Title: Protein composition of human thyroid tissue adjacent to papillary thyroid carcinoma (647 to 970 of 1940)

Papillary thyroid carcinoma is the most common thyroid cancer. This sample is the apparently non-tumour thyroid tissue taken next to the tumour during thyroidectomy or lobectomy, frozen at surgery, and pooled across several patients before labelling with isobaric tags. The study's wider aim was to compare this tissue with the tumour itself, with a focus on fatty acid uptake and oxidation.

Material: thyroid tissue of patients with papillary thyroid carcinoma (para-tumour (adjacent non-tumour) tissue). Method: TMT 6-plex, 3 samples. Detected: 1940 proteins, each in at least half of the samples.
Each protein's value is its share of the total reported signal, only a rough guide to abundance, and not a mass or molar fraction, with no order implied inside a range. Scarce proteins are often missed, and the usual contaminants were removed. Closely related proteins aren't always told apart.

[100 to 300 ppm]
ADAR; ADD1; AK3; APEH; ARF5; ATP5F1D; CALCA; CAPZA1; CAPZB; CAV1; CAVIN2; CD163; CKAP4; CLIC3; COL4A1; COMT; COPG1; COX4I1; DCXR; DDAH1; DLST; DPP4; ECH1; EPB41L2; ERLIN2.
ERP44; FLOT1; FUBP3; GSTO1; H1-10; HADH; HMGB1; HMGB1P1; HNRNPR; HNRNPUL2; HRG; IGHV3-7; IQGAP2; IVD; LAMP1; LRPPRC; MACF1; MAOB; MESD; MGST1; MOGS; MTAP; MTCH2; MYO1D; NAGK.
NAPA; NES; NOP56; PA2G4; PC; PCBP2; PCMT1; PDLIM5; PFN1; PGM3; PKHD1L1; PPP2CB; PSMC5; RAB5A; RALY; RAN; RBBP4; RBBP7; RBM8A; REEP5; RPL30; RPL7; RPS26P11; RPS28; RPS5.
SAFB2; SEPTIN11; SF3B1; SF3B2; SFPQ; SH3BGRL; SIAE; SRRT; SUCLA2; TFG; TGM2; TMED2; TMPO; TRA2B; UQCRC2; UTRN; XPNPEP3.

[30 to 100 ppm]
A1BG; ABAT; ACAA1; ACAT1; ACBD3; ACOT2; ACSL1; ACTR2; AHSA1; ALDH16A1; ALDH3A2; ALDH6A1; ANK3; ANP32B; AP2A1; APEX1.
API5; ARCN1; ARHGAP1; ARL8B; ATP1B1; ATP2B4; ATP5MG; ATP6V1E1; AUH; AZGP1; B4GAT1; BCAT2; BPGM; BTD; C1R; C8B.
CCAR2; CCDC22; CCT5; CCT6B; CCT7; CD59; CD74; CIRBP; CLIC4; CNN3; COL11A1; COL5A2; COPB2; CORO1C; CPNE3; CPVL.
CRIP1; CST3; CTSH; CYC1; DDT; DDTL; DDX6; DHRS7; DIS3; DPM3; DSTN; DUOX1; EFEMP1; EIF2S1; EIF3C; EIF3F.
EIF3L; EIF4A3; EIF4G1; EMILIN1; EML2; ERO1A; ESD; ESYT1; ETFA; ETFB; FABP5; FERMT3; FH; FMOD; FN3KRP; FNDC1.
FYN; GALE; GCN1; GDI1; GGCT; GIMAP4; GLS; GORASP2; GSS; GSTT1; GUSB; HEBP2; HGS; HIBCH; HK2; HLA-DPB1.
HNRNPAB; HNRNPC; HNRNPD; IAH1; IARS1; ICAM1; IGF2R; IGFBP6; IGHV3-74; IGSF1; ILF2; ILK; ITGA1; KARS1; KHSRP; KIAA1217.
KIF5B; KNG1; LAMP2; LIPG; LMAN2; LMO7; LRBA; LRP1; MAPK1; MAPK3; MAPRE1; MAT2A; MATN2; MLEC; MMUT; MPST.
MT-CO2; MX1; MYL6B; NAP1L4; NARS1; NHERF1; NNT; NPC2; NUCKS1; ORM2; PABPC1; PCBP3; PCCA; PCK2; PCYOX1; PDHX.
PGLS; PGRMC2; PLPP3; PML; PPA2; PPP2CA; PRKAR2A; PRMT1; PROS1; PRPF6; PSMA5; PSMB8; PSMC1; PSMC3; PSMC6; PSMD5.
PTGES3; PTPN11; PTPN6; QNG1; RAB13; RAB14; RAB2A; RAB5B; RAB5C; RAB6B; RAB8A; RALB; RBM3; RCN1; RHOG; RNPEP.
ROCK1; RPL10A; RPL10L; RPL18; RPL27; RPL27A; RPL5; RPL9; RPS12; RPS6; S100A11; SAFB; SAMHD1; SART3; SCCPDH; SEC23A.
SEC23B; SEPTIN2; SEPTIN8; SERPINA3; SERPINF2; SFTPB; SLC25A1; SLC25A11; SMARCA2; SNRPG; SNTB2; SNX2; SOD2; SPCS2; SPR; SRSF5.
SRSF6; SSR4; SSRP1; STING1; SUN1; SYNE2; TAF15; TAP2; TBCA; TBCB; TES; THOP1; TIMP1; TJP1; TMEM43; TMT1A.
TNKS1BP1; TNXA; TPD52L2; TTR; UGP2; UPF1; VWF; YARS1.